LOC100811548 (Uncharacterized protein) in Glycine max

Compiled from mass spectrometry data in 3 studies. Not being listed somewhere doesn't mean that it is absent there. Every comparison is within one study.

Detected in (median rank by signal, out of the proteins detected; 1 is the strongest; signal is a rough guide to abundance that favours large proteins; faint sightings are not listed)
- root; rank 2500 of 5500 (1 study)
- leaf; rank 3100 of 7200 (1 study)
- alternative protein food; rank 2800 of 4300 (1 study)